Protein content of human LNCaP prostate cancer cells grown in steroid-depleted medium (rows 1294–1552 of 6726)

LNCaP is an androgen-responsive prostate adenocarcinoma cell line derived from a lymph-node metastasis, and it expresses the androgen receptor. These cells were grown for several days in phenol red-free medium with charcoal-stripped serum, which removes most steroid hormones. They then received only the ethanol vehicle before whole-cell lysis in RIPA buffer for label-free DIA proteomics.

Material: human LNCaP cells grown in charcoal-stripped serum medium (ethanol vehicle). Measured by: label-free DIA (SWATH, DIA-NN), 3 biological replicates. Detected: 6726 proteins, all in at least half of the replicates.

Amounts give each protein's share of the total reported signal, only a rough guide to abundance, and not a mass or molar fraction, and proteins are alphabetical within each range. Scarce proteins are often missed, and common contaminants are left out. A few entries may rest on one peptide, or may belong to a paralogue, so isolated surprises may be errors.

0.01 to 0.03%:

AARSD1
ABCF2
ACADM
ACOT13
ACOX1
ADISSP
ADSS2
AGTRAP
AIP
AKR7A2
ANK3
ANXA11
AP2A1
ARHGAP1
ATP6V1E1
ATP6V1G1
BANF1
BAX
CALM1/CALM2/CALM3
CARHSP1
CARS2
CBR4
CCDC124
CD151
CD63
CD81
CHCHD3
CHMP4B
CKAP5
CLPP
CLPX
CNIH4
COQ9
CPNE1
CPSF7
CPT2
CRK
CSNK2A1
CSTF2
CSTF3
CTSH
CUL4B
CYB5R1
CYB5R3
CZIB
DAP3
DARS2
DCK
DCPS
DCTN5
DCTPP1
DCUN1D5
DDRGK1
DDX46
DFFA
DIAPH1
DNAJC19
DNAJC7
DR1
EIF1AY
EMG1
ENAH
EPN1
EPS8L2
ERI3
ESRP2
ETHE1
EXOSC7
EZR
FAM98B
FLYWCH2
FXR1
FYTTD1
GAA
GBA1
GCDH
GMFB
GNB1
HAGH
HDAC2
HIRIP3
HLTF
HMBS
HUWE1
IARS2
IDE
IDH3B
IDH3G
IPO9
IQGAP1
ISOC2
ITPK1
KLK3
KPNA6
KTN1
LACTB2
LAMTOR2
LIN7A
LRBA
LSM3
LYPLAL1
MAT2B
MB
ME2
MPI
MPST
MRPL1
MRPL11
MRPL17
MRPL19
MRPL24
MRPL4
MRPL41
MRPL43
MRPL54
MRPL58
MRPS16
MRPS17
MRPS2
MRPS7
MYLK
NAA10
NAA15
NAGA
NCSTN
NDUFA10
NDUFA6
NDUFA9
NDUFB3
NDUFB6
NDUFS1
NDUFS2
NDUFS8
NDUFV1
NEDD8
NLN
NMRAL1
NOP10
NPC2
NPLOC4
NRAS
NSA2
NUCKS1
NVL
OPA1
OSTC
P4HA1
PACSIN2
PAPSS1
PCYOX1
PDHX
PES1
PGM1
PIK3AP1
PIN1
PLAA
PLIN3
PMVK
PNN
PNPT1
PODXL
POLR2H
POR
PPCS
PPID
PPIE
PPM1G
PRKACB
PRPF40A
PRRC1
PSMF1
PSMG1
PTGES2
QNG1
RAB3A
RALYL
RANBP3
RAVER1
RBBP9
RBM12
RBM25
RER1
REXO2
RFC2
RFC4
RFC5
RNF213
RPL7L1
RPP30
RPRD1B
RRBP1
RRM2B
RRS1
SAR1B
SBDS
SCCPDH
SDF2L1
SDF4
SEC16A
SEPHS1
SH3GL1
SLC25A13
SLC25A16
SLC25A22
SLC2A1
SLC3A2
SMARCB1
SMC4
SMN1
SNRNP40
SNRPB2
SNTB2
SNX3
SON
SPCS3
SPRYD4
SPTBN2
SPTLC1
SRP68
SRP72
SRSF5
STUB1
STX12
SUCLA2
SUPT6H
SYNJ2BP
TANGO2
TBC1D7
TCERG1
TCOF1
TEX264
THOC2
THYN1
TIMM44
TJP1
TLE3
TLN1
TM9SF3
TM9SF4
TMEM97
TMX1
TMX2
TPM1
TSEN54
TXLNA
TXNRD2
UBE2T
UBE3A
UBFD1
UBL5
UBXN1
VPS13C
WBP2
WDR12
XPNPEP1
YLPM1
YTHDF2
ZMPSTE24
ZNF207